## CPNE1 (Copine-1), Homo sapiens [Q99829] (entries 1 to 273 of 1093)

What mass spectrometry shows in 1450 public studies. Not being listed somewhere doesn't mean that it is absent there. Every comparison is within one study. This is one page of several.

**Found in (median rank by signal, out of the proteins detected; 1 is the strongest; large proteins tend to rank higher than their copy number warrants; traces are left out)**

* OVSAHO cells [no. 82 of 5000 (1 study)]
* KURAMOCHI cells [no. 240 of 5100 (1 study)]
* MNT-1 cells [no. 290 of 5800 (2 studies, 240 to 340)]
* ME-1 cells [no. 300 of 5800 (1 study)]
* EGI-1 cells [no. 300 of 5800 (1 study)]
* KM12C cells [no. 330 of 6800 (1 study)]
* HEK293T cells (Homo sapiens with Severe acute respiratory syndrome coronavirus 2) [no. 300 of 5200 (1 study)]
* iPSC-derived neural stem cells (Homo sapiens with Zika virus) [no. 160 of 1500 (1 study)]
* Caco-2 cells [no. 280 of 4500 (7 studies, 84 to 980)]
* iPSC-derived neural stem cells (Homo sapiens with Dengue virus) [no. 160 of 1500 (1 study)]
* HMC3 cells [no. 380 of 8100 (2 studies, 230 to 530)]
* peripheral blood AML blasts [no. 320 of 5500 (1 study)]
* osteoblasts [no. 380 of 7100 (1 study)]
* KM12SM cells [no. 390 of 6700 (1 study)]
* intestinal epithelial cell monolayers [no. 360 of 5500 (1 study)]
* MFM223 and MDA-MB-231 cells [no. 410 of 6900 (1 study)]
* HEL92.1.7 cells [no. 390 of 5800 (1 study)]
* Flp-In 293 cells [no. 450 of 7700 (1 study)]
* giant cell tumor of bone cells [no. 430 of 7000 (1 study)]
* NCI-H660 cells [no. 500 of 9500 (1 study)]
* IMR-90 cells [no. 450 of 7500 (1 study)]
* HEK293A cells [no. 370 of 4400 (1 study)]
* articular chondrocytes [no. 480 of 7200 (1 study)]
* HEK293 Flp-In cells [no. 530 of 8400 (1 study)]
* OECM-1 cells [no. 470 of 6700 (1 study)]
* NIH:OVCAR-3 cells [no. 410 of 4900 (1 study)]
* SCaBER cells [no. 430 of 5400 (1 study)]
* EA.hy926 cells [no. 520 of 7900 (2 studies, 450 to 600)]
* A431/CCKBR cells [no. 360 of 3500 (1 study)]
* A431 cells [no. 470 of 6200 (4 studies, 400 to 870)]
* ACH-3P cells [no. 320 of 2600 (1 study)]
* HepG2 cells [no. 480 of 5800 (21 studies, middle half 370 to 650)]
* carotid artery [no. 290 of 2200 (1 study)]
* JHOC-5 cells [no. 520 of 6900 (2 studies, 430 to 600)]
* choroid plexus organoids [no. 500 of 6300 (1 study)]
* oral squamous cell carcinoma [no. 430 of 4600 (1 study)]
* placenta barrier model [no. 540 of 7000 (1 study)]
* neutrophils [no. 360 of 3100 (4 studies, 210 to 430)]
* LX-2 cells [no. 550 of 7300 (2 studies, 540 to 560)]
* brain endothelial cells [no. 600 of 8500 (1 study)]
* Burkitt lymphoma tumor [no. 460 of 4900 (1 study)]
* SCC13 cells [no. 430 of 4400 (1 study)]
* SaOS-2 cells [no. 550 of 7000 (1 study)]
* Hs 766T cells [no. 320 of 2400 (2 studies, 220 to 430)]
* H441 cells [no. 580 of 7600 (3 studies, 400 to 1500)]
* SK-MEL-147 cells [no. 600 of 8000 (1 study)]
* low-density neutrophils [no. 380 of 3200 (1 study)]
* chorionic villi [no. 260 of 1500 (1 study)]
* memory T cells [no. 500 of 5500 (1 study)]
* NCI-H292 cells [no. 300 of 2000 (1 study)]
* SNU-387 cells [no. 540 of 6300 (2 studies, 470 to 610)]
* iPSC-derived astrocytes (Homo sapiens with JC polyomavirus) [no. 590 of 7600 (1 study)]
* lung endothelial cells [no. 630 of 8500 (1 study)]
* RC-K8 cells [no. 620 of 7800 (1 study)]
* neuroepithelial stem cells [no. 400 of 3200 (1 study)]
* PSN1 cells [no. 670 of 8900 (1 study)]
* differentiated neurons [no. 400 of 3200 (1 study)]
* SW1463 cells [no. 660 of 8600 (1 study)]
* hESC-derived organoids [no. 610 of 7200 (1 study)]
* RCC4 cells [no. 580 of 6300 (1 study)]
* peripheral blood leukemia cells [no. 550 of 5600 (3 studies, 340 to 560)]
* naive T cells [no. 540 of 5400 (1 study)]
* HFFF2 cells [no. 600 of 6700 (1 study)]
* H226 cells [no. 410 of 3100 (1 study)]
* MOLT-4 cells [no. 550 of 5600 (2 studies, 340 to 760)]
* SK-MEL-28 cells [no. 620 of 7000 (2 studies, 590 to 650)]
* H1299 cells [no. 630 of 7300 (3 studies, 240 to 1000)]
* HUVEC-CS cells [no. 580 of 5900 (1 study)]
* CCRF-CEM cells [no. 460 of 3600 (1 study)]
* lymphoma cell lines [no. 720 of 9100 (1 study)]
* thymus [no. 420 of 3100 (1 study)]
* ES-2 cells [no. 530 of 4800 (1 study)]
* Tig120 fibroblasts [no. 450 of 3500 (1 study)]
* SW480 cells [no. 620 of 6500 (9 studies, middle half 480 to 1200)]
* MDA-MB-231 cells [no. 500 of 4200 (39 studies, middle half 380 to 790)]
* RD cells [no. 680 of 7700 (2 studies, 650 to 720)]
* saliva (microbial community with Homo sapiens) [no. 290 of 1400 (1 study)]
* NCI-H2030 cells [no. 590 of 5600 (2 studies, 530 to 640)]
* NB4 cells [no. 560 of 4900 (2 studies, 510 to 610)]
* blood neutrophils [no. 470 of 3500 (10 studies, middle half 400 to 510)]
* OPM-2 cells [no. 720 of 8100 (1 study)]
* cultured cancer cells [no. 730 of 8300 (1 study)]
* K029A cells [no. 660 of 6600 (1 study)]
* umbilical cord blood [no. 380 of 2200 (1 study)]
* SNU-423 cells [no. 660 of 6600 (1 study)]
* Calu-3 cells (Homo sapiens with Severe acute respiratory syndrome coronavirus 2) [no. 700 of 7400 (4 studies, 210 to 930)]
* liver endothelial cells [no. 750 of 8400 (1 study)]
* COR-L24 cells [no. 750 of 8500 (1 study)]
* AC16 cells [no. 660 of 6500 (2 studies, 630 to 680)]
* cardiac endothelial cells [no. 750 of 8400 (1 study)]
* low-grade serous ovarian cancer cells [no. 480 of 3400 (1 study)]
* colorectal cancer organoids [no. 560 of 4600 (4 studies, 130 to 1600)]
* LS180 cells [no. 870 of 11000 (1 study)]
* NCI-H1650 cells [no. 480 of 3300 (1 study)]
* KG-1 cells [no. 650 of 6000 (1 study)]
* ReN-derived astrocytes [no. 400 of 2300 (1 study)]
* HMy2.C1R cells [no. 740 of 7700 (1 study)]
* Caki-1 cells [no. 400 of 2200 (3 studies, 370 to 1100)]
* astrocytes [no. 530 of 4000 (3 studies, 530 to 2200)]
* gastric tumor tissue [no. 330 of 1500 (1 study)]
* ML-2 cells [no. 650 of 5800 (1 study)]
* blood [no. 500 of 3400 (1 study)]
* gingival fibroblasts (Homo sapiens with Human alphaherpesvirus 1) [no. 610 of 5200 (1 study)]
* SKOV3-IP1 cells [no. 680 of 6300 (1 study)]
* MOLM-13 cells [no. 660 of 5800 (3 studies, 380 to 1100)]
* iPSC-derived neural stem cells [no. 330 of 1500 (1 study)]
* HepAD38 cells [no. 580 of 4400 (1 study)]
* 143B cells [no. 580 of 4500 (1 study)]
* Huh1 cells [no. 680 of 5900 (2 studies, 580 to 770)]
* SiHa cells (Homo sapiens with Human papillomavirus type 16) [no. 560 of 3900 (1 study)]
* NCH82 cells [no. 450 of 2600 (1 study)]
* SW1990 cells [no. 750 of 7000 (1 study)]
* U-87 MG cells [no. 640 of 5200 (4 studies, 290 to 830)]
* triple-negative breast cancer cells [no. 430 of 2300 (1 study)]
* HFFF-TERT fibroblasts (Homo sapiens with human cytomegalovirus) [no. 680 of 5800 (1 study)]
* blood outgrowth endothelial cells [no. 820 of 8300 (1 study)]
* BT-474 cells [no. 680 of 5800 (4 studies, 590 to 1800)]
* glioma stem cells [no. 760 of 7000 (3 studies, 700 to 850)]
* brainstem organoids [no. 490 of 3000 (1 study)]
* HT-29 cells [no. 760 of 7100 (6 studies, 270 to 1200)]
* QBI-293 cells [no. 760 of 7000 (1 study)]
* LS1034 cells [no. 800 of 7900 (1 study)]
* BT-20 cells [no. 710 of 6000 (2 studies, 340 to 1100)]
* osteosarcoma cells [no. 770 of 7100 (1 study)]
* PC-3 cells [no. 690 of 5800 (10 studies, middle half 570 to 780)]
* OE19 cells [no. 520 of 3200 (1 study)]
* 3D bone model [no. 530 of 3300 (1 study)]
* iPSC-derived midbrain progenitor cells [no. 750 of 6700 (1 study)]
* H292 cells [no. 380 of 1700 (1 study)]
* iPSC-derived cardioids [no. 620 of 4600 (1 study)]
* melanoma [no. 790 of 7300 (3 studies, 490 to 1500)]
* A673 cells [no. 720 of 5900 (2 studies, 650 to 790)]
* U251 cells [no. 700 of 5400 (3 studies, 350 to 1300)]
* AGS cells [no. 680 of 5300 (3 studies, 640 to 740)]
* P12-ICHIKAWA cells [no. 550 of 3300 (1 study)]
* olfactory neuroepithelial cells [no. 520 of 2900 (1 study)]
* telencephalic organoids [no. 730 of 5900 (1 study)]
* BxPC-3 cells [no. 550 of 3300 (3 studies, 520 to 560)]
* RS4;11 cells [no. 730 of 5800 (1 study)]
* urothelial cells [no. 830 of 7500 (1 study)]
* T2 cells [no. 660 of 4700 (1 study)]
* THP-1 cells [no. 640 of 4400 (19 studies, middle half 570 to 940)]
* PL-21 cells [no. 740 of 5700 (1 study)]
* CD3+ T cells [no. 540 of 3100 (1 study)]
* induced regulatory T cells [no. 580 of 3500 (1 study)]
* JeKo-1 cells [no. 730 of 5500 (1 study)]
* ovarian tumor [no. 840 of 7300 (3 studies, 750 to 1100)]
* NCI-H1975 cells [no. 730 of 5500 (2 studies, 660 to 800)]
* decidua [no. 430 of 1900 (1 study)]
* UPMM3 cells [no. 560 of 3200 (1 study)]
* head and neck squamous cell carcinoma tumor [no. 950 of 9200 (1 study)]
* 786-O cells [no. 400 of 1600 (3 studies, 190 to 600)]
* urothelial cells (Homo sapiens with BK polyomavirus) [no. 860 of 7500 (1 study)]
* glioblastoma cells [no. 700 of 5000 (6 studies, 380 to 930)]
* GAMG cells [no. 830 of 7000 (2 studies, 670 to 990)]
* brain organoids (Homo sapiens with Oropouche virus) [no. 720 of 5200 (1 study)]
* VCaP cells [no. 800 of 6300 (2 studies, 750 to 840)]
* nasal mucosa [no. 640 of 4000 (1 study)]
* HBEC3-KT cells [no. 690 of 4600 (1 study)]
* iPSC-derived podocytes [no. 590 of 3400 (1 study)]
* epithelial cells [no. 540 of 2900 (1 study)]
* leukemic stem/progenitor cells [no. 900 of 7800 (1 study)]
* KG-1a cells [no. 790 of 6000 (1 study)]
* cerebral organoids [no. 750 of 5400 (9 studies, middle half 620 to 900)]
* CD34+ hematopoietic stem/progenitor cells [no. 850 of 7000 (1 study)]
* pancreatic cancer cell lines [no. 600 of 3500 (1 study)]
* HFFF2 cells (Homo sapiens with Human betaherpesvirus 5) [no. 850 of 6800 (1 study)]
* enteroids [no. 820 of 6300 (1 study)]
* DU145 cells [no. 810 of 6200 (2 studies, 590 to 1000)]
* intestine [no. 520 of 2600 (1 study)]
* Huh-7 Lunet cells [no. 540 of 2700 (1 study)]
* bone marrow leukemic blasts [no. 480 of 2200 (1 study)]
* cultured adipocytes [no. 800 of 6000 (1 study)]
* ventricular zone [no. 530 of 2600 (1 study)]
* MV4-11 cells [no. 830 of 6300 (6 studies, 480 to 1200)]
* patient-derived glioblastoma cells [no. 660 of 4100 (1 study)]
* H1792 cells [no. 560 of 2900 (1 study)]
* double-positive cells [no. 790 of 5800 (1 study)]
* white blood cells [no. 480 of 2100 (2 studies, 350 to 610)]
* liver sinusoidal endothelial cells [no. 860 of 6800 (1 study)]
* medulloblastoma tumor [no. 950 of 8300 (1 study)]
* CD4+CCR6+ T cells [no. 740 of 5000 (1 study)]
* vertebra [no. 800 of 5700 (1 study)]
* medulloblastoma [no. 920 of 7700 (2 studies, 920 to 930)]
* trophectoderm-like cells [no. 990 of 8600 (1 study)]
* T24 cells [no. 700 of 4400 (4 studies, 440 to 1100)]
* CD4+ T cells [no. 770 of 5200 (4 studies, 460 to 2300)]
* PEO1 cells [no. 850 of 6300 (1 study)]
* Calu-3 cells [no. 920 of 7400 (2 studies, 530 to 1300)]
* C3A cells [no. 630 of 3400 (1 study)]
* T-REx-293 cells [no. 900 of 7100 (2 studies, 830 to 970)]
* SCC61 cells [no. 620 of 3300 (1 study)]
* MDA-MB-231-LM2 cells [no. 800 of 5600 (1 study)]
* jejunal enteroids [no. 880 of 6700 (1 study)]
* endothelial colony forming cells [no. 980 of 8300 (1 study)]
* skin fibroblasts [no. 690 of 4100 (9 studies, middle half 580 to 960)]
* luminal progenitor cells [no. 830 of 5800 (1 study)]
* chronic lymphocytic leukemia cells [no. 670 of 3800 (3 studies, 490 to 770)]
* bone marrow mesenchymal stem cells [no. 690 of 4000 (3 studies, 580 to 720)]
* platelets [no. 630 of 3300 (6 studies, 200 to 1200)]
* HEK293T cells (Homo sapiens with Human immunodeficiency virus 2) [no. 330 of 890 (1 study)]
* Hs68 cells [no. 370 of 1200 (1 study)]
* lentoid bodies [no. 1000 of 8700 (1 study)]
* LP-1 cells [no. 990 of 8100 (1 study)]
* iPSC-derived dopaminergic neurons [no. 1000 of 8800 (1 study)]
* KM12 cells [no. 820 of 5500 (2 studies, 770 to 860)]
* conventional CD4+ T cells [no. 600 of 3000 (1 study)]
* CD34+ bone marrow cells [no. 710 of 4100 (1 study)]
* iPS cells [no. 640 of 3400 (5 studies, 550 to 790)]
* pluripotent stem cells [no. 830 of 5600 (1 study)]
* differentiated neural progenitor cells [no. 850 of 5900 (1 study)]
* peripheral blood mononuclear cells [no. 850 of 5900 (5 studies, 580 to 1200)]
* HFE cells [no. 450 of 1700 (1 study)]
* CD8+ T cell clones [no. 590 of 2800 (1 study)]
* lung adenocarcinoma cells [no. 940 of 7100 (2 studies, 690 to 1200)]
* umbilical artery [no. 250 of 500 (1 study)]
* PEER cells [no. 650 of 3400 (1 study)]
* HT-1080 cells [no. 800 of 5000 (5 studies, 540 to 1100)]
* cardiac microtissue [no. 650 of 3300 (1 study)]
* occipital artery [no. 730 of 4200 (1 study)]
* myotubes [no. 570 of 2500 (3 studies, 550 to 1700)]
* liver metastasis [no. 950 of 7000 (1 study)]
* HL-60 cells [no. 830 of 5400 (5 studies, 410 to 1400)]
* SW620 cells [no. 800 of 5000 (6 studies, 470 to 1300)]
* gastric tumor tissue immune cells [no. 460 of 1600 (1 study)]
* SKM-1 cells [no. 880 of 6000 (1 study)]
* WPMY-1 cells [no. 630 of 3100 (1 study)]
* H4 cells [no. 820 of 5100 (1 study)]
* SK-OV-3 cells [no. 720 of 3900 (5 studies, 380 to 1000)]
* CD8+ T cells [no. 590 of 2600 (3 studies, 560 to 690)]
* HCCLM3 cells [no. 880 of 5800 (1 study)]
* NCI-H838 cells [no. 650 of 3100 (1 study)]
* SK-N-BE(2) cells [no. 930 of 6600 (2 studies, 660 to 1200)]
* CHLA-266 cells [no. 600 of 2700 (1 study)]
* kidney endothelial cells [no. 1100 of 8500 (1 study)]
* OVCAR-3 cells [no. 1100 of 8700 (2 studies, 690 to 1500)]
* Caco-2 cells (Homo sapiens with Severe acute respiratory syndrome coronavirus 2) [no. 830 of 5100 (4 studies, 430 to 1300)]
* Panc-1 cells [no. 880 of 5600 (8 studies, middle half 760 to 1100)]
* BJ-5ta cells [no. 940 of 6400 (1 study)]
* LN-229 cells [no. 520 of 2000 (2 studies, 460 to 590)]
* HMEC-1 cells [no. 680 of 3300 (1 study)]
* dental pulp stem cells [no. 780 of 4400 (1 study)]
* UPMM2 cells [no. 640 of 3000 (1 study)]
* glioblastoma stem cells [no. 690 of 3400 (1 study)]
* skin organoid epidermis [no. 1000 of 7100 (1 study)]
* SET-2 cells [no. 910 of 5900 (1 study)]
* cancer-associated fibroblasts [no. 970 of 6700 (2 studies, 520 to 1400)]
* ovarian carcinoma [no. 790 of 4400 (1 study)]
* hepatic stellate cells [no. 960 of 6400 (1 study)]
* adrenal gland [no. 950 of 6300 (3 studies, 630 to 1600)]
* cerebral thrombus [no. 280 of 530 (1 study)]
* iPSC-derived microglia [no. 970 of 6500 (3 studies, 810 to 1200)]
* Huh7 cells [no. 980 of 6500 (14 studies, middle half 450 to 1300)]
* PNT1A cells [no. 880 of 5300 (1 study)]
* melanoma tumor [no. 630 of 2700 (1 study)]
* temporal artery [no. 790 of 4200 (1 study)]
* MD55A3 cells [no. 1100 of 7700 (1 study)]
* Huh7 cells (Homo sapiens with MERS coronavirus) [no. 1000 of 6900 (1 study)]
* HEK293T cells (Homo sapiens with Human immunodeficiency virus 1) [no. 340 of 800 (1 study)]
* thyroid gland [no. 790 of 4100 (2 studies, 730 to 840)]
* colon cancer cells [no. 960 of 6100 (1 study)]
* regulatory T cells [no. 690 of 3100 (1 study)]
* brain microvascular endothelial cells [no. 860 of 4900 (5 studies, 700 to 1200)]
* gastric cancer cell lines [no. 1100 of 7500 (1 study)]
* SH-SY5Y cells [no. 1000 of 7100 (16 studies, middle half 820 to 1200)]
* SK-MEL-239 cells [no. 850 of 4700 (1 study)]
* HFFF-TERT fibroblasts [no. 1000 of 6900 (2 studies, 880 to 1200)]
* monocytes (Homo sapiens with Zika virus) [no. 670 of 2800 (1 study)]
* bone marrow mesenchymal progenitor cells [no. 740 of 3500 (1 study)]
* pancreatic stellate cells [no. 660 of 2800 (2 studies, 490 to 830)]
* T-ALL cells [no. 870 of 4800 (2 studies, 550 to 1200)]
* bone marrow stromal cells [no. 670 of 2800 (2 studies, 500 to 840)]
* HFF-1 cells [no. 860 of 4700 (4 studies, 300 to 1000)]